**PP_1747 – UPF0270 protein PP_1747 in Pseudomonas putida**

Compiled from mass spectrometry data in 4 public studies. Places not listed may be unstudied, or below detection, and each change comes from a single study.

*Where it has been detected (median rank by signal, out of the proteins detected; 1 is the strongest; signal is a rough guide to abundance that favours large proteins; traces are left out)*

- cultured cells  rank 2500 of 3700 (1 study)

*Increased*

- Pseudomonas putida KT2440 strain HGL0640 cultured in M9 glucose medium | isoprenol vs no isoprenol | 2.8-fold (n=3)
- Pseudomonas putida KT2440 engineered strain 2595 | 48 h vs 8 h in deepwell plates | quantified only in deepwell 48 h (n=3)

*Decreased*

- engineered Pseudomonas putida KT2440 strain grown in M9 minimal medium | p-coumarate added to D-alanine and L-malate vs D-alanine and L-malate alone | 4.5-fold (n=3)
- Pseudomonas putida KT2440 engineered strain 2595 | 24 h vs 8 h in tubes | 4.4-fold (n=3)